## Felis catus PDHB (Pyruvate dehydrogenase E1 component subunit beta) [A0ABI7YSZ8]

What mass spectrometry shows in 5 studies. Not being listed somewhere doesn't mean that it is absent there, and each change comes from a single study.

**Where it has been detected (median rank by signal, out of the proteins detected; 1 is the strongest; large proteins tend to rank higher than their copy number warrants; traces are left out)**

- brain; rank 77 of 1300 (1 study)
- skeletal muscle; rank 140 of 2100 (1 study)
- oocytes; rank 200 of 3200 (1 study)
- renal medulla; rank 280 of 2400 (1 study)
- heart; rank 140 of 530 (1 study)
- renal cortex; rank 360 of 2600 (1 study)
- connective tissue; rank 1100 of 1800 (1 study)